4-Hydroxybenzaldehyde

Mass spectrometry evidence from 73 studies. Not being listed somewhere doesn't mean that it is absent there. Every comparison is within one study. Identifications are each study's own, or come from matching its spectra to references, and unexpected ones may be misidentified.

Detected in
• blood serum (Homo sapiens); 7 studies
• blood plasma (Homo sapiens); 6 studies
• feces (Homo sapiens); 5 studies
• blood plasma (Mus musculus); 5 studies
• cecal contents (Mus musculus); 5 studies
• blood serum (Mus musculus); 4 studies
• feces (microbial community with Homo sapiens); 3 studies
• urine (Homo sapiens); 2 studies
• liver (Mus musculus); 2 studies
• colon contents (Mus musculus); 2 studies
• uterine fluid (Bos taurus); 1 study
• cultured cells (Candida albicans); 1 study
• blood serum (Canis lupus familiaris); 1 study
• protonema (Ceratodon purpureus); 1 study
• mother bulb (Corydalis yanhusuo); 1 study
• son bulb (Corydalis yanhusuo); 1 study
• whole larva (Danio rerio); 1 study
• brain (Danio rerio); 1 study
• eye (Danio rerio); 1 study
• fin (Danio rerio); 1 study
• heart (Danio rerio); 1 study
• intestine (Danio rerio); 1 study
• liver (Danio rerio); 1 study
• muscle (Danio rerio); 1 study
• blood serum (Danio rerio); 1 study
• fruit (Eriobotrya japonica); 1 study
• melanoma cells (Homo sapiens); 1 study
• thyroid (Homo sapiens); 1 study
• cerebrospinal fluid (Homo sapiens); 1 study
• lymphoblastoid cell lines (Homo sapiens); 1 study
• liver (Macaca fascicularis); 1 study
• blood serum (Macaca fascicularis); 1 study
• hepatic portal vein serum (Macaca fascicularis); 1 study
• induced pluripotent stem cells (Mus musculus); 1 study
• embryonic stem cells (Mus musculus); 1 study
• urine (Mus musculus); 1 study
• urine (Mus musculus with Bacteroides thetaiotaomicron with Collinsella aerofaciens with Eubacterium rectale with Parabacteroides distasonis with Edwardsiella tarda); 1 study
• urine (Mus musculus with Bacteroides thetaiotaomicron with Collinsella aerofaciens with Eubacterium rectale with Parabacteroides distasonis with Edwardsiella tarda with Clostridium sporogenes); 1 study
• urine (Mus musculus with Bacteroides thetaiotaomicron); 1 study
• urine (Mus musculus with Clostridium sporogenes); 1 study
• cecal contents (Mus musculus with Anaerostipes sp.); 1 study
• cecal contents (Mus musculus with Citrobacter portucalensis); 1 study
• feces (Mus musculus with Anaerostipes sp.); 1 study
• feces (Mus musculus with Citrobacter portucalensis); 1 study
• urine (Mus musculus with Citrobacter portucalensis); 1 study
• blood plasma (Mus musculus with Plasmodium chabaudi); 1 study
• cecum (Mus musculus with Escherichia coli); 1 study
• cecum (Mus musculus); 1 study
• hypothalamus neurons (Mus musculus); 1 study
• cecal contents (Mus musculus with Eggerthella lenta); 1 study
• large intestine contents (Mus musculus); 1 study
• large intestine contents (Mus musculus with Eggerthella lenta); 1 study
• small intestine contents (Mus musculus); 1 study
• small intestine contents (Mus musculus with Eggerthella lenta); 1 study
• embryonic liver (Mus musculus); 1 study
• embryonic cerebrospinal fluid (Mus musculus); 1 study
• stomach contents (Mus musculus); 1 study
• proximal small intestine contents (Mus musculus); 1 study
• mid small intestine contents (Mus musculus); 1 study
• distal small intestine contents (Mus musculus); 1 study
• kidney (Mus musculus); 1 study
• amygdala (Mus musculus); 1 study
• hippocampus (Mus musculus); 1 study
• cerebral cortex (Mus musculus); 1 study
• extensor digitorum longus muscle (Mus musculus); 1 study
• soleus muscle (Mus musculus); 1 study
• feces (Mus musculus); 1 study
• portal vein plasma (Mus musculus); 1 study
• colon (Mus musculus); 1 study
• rumen fluid (Ovis aries); 1 study
• fruit (Prunus armeniaca); 1 study
• urine (Rattus norvegicus); 1 study
• blood plasma (Rattus norvegicus); 1 study
• cerebral cortex (Rattus norvegicus); 1 study
• blood plasma (Sorex araneus); 1 study
• blood plasma (Tamiasciurus hudsonicus); 1 study
• cultured cells (Trypanosoma brucei brucei); 1 study
• leaf (Zea mays); 1 study
• vinegar (microbial community); 1 study
• stromatolite mat (microbial community); 1 study

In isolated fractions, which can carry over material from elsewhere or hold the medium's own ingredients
• cultured cells, culture medium (Acutalibacter muris); 1 study
• egg, polar extract (Apis mellifera); 1 study
• cultured cells, culture medium (Bacteroides caecimuris); 1 study
• cultured cells, culture medium (Bifidobacterium animalis); 1 study
• cultured cells, culture medium (Blautia coccoides); 1 study
• cultured cells, culture medium (Enterococcus faecalis); 1 study
• cultured cells, culture medium (Limosilactobacillus reuteri); 1 study
• cultured cells, culture medium (Muribaculum intestinale); 1 study
• cultured cells, culture medium (Turicimonas muris); 1 study
• cultured cells, culture medium (Veillonella parvula); 1 study
• reactor water, culture medium (microbial community); 1 study

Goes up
• EDTA blood plasma of 10-month-old male db/m mice | night (ZT17) vs day (ZT5) in db/m mice | 4.2× (n=3)
• cecal contents of adult male Swiss Webster mice | conventional microbiota vs germ-free | 1.9× (n=3)
• cultured bloodstream-form Trypanosoma brucei brucei strain 427 cells | MIPS15 (1 µM, 5 h) vs DMSO | 1.6× (n=4)
• feces of adult male Swiss Webster mice | conventional microbiota vs germ-free | 1.9× (n=3)
• human feces | colorectal cancer vs healthy controls | 2.9× (n=30)
• magnet-purified trophozoite-stage Plasmodium falciparum 3D7-infected human red blood cells | compound 25 vs DMSO | 2.7× (n=4)
• mother bulbs of field-grown Corydalis yanhusuo | maturity period vs expansion period | 1.6× (n=3)

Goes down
• cecal contents of 129S6/SvEvTac mice | vancomycin vs placebo, both on high-fat diet | 2× (n=4)
• culture supernatant of Clostridium innocuum grown anaerobically in modified BHI broth vs uninoculated modified BHI broth processed like culture supernatants | Clostridium innocuum culture vs uninoculated medium | 29× (n=4)
• culture supernatant of Flavonifractor plautii grown anaerobically in modified BHI broth vs uninoculated modified BHI broth processed like culture supernatants | Flavonifractor plautii culture vs uninoculated medium | 21× (n=4)
• culture supernatant of Enterocloster clostridioformis grown anaerobically in modified BHI broth vs uninoculated modified BHI broth processed like culture supernatants | Enterocloster clostridioformis culture vs uninoculated medium | 21× (n=4)
• culture supernatant of Akkermansia muciniphila grown anaerobically in modified BHI broth vs uninoculated modified BHI broth processed like culture supernatants | Akkermansia muciniphila culture vs uninoculated medium | 19× (n=4)
• culture supernatant of Blautia coccoides grown anaerobically in modified BHI broth vs uninoculated modified BHI broth processed like culture supernatants | Blautia coccoides culture vs uninoculated medium | 21× (n=4)
• luminal contents of the stomach of C57BL/6 mice | amoxicillin vs vehicle | 2.1× (n=6)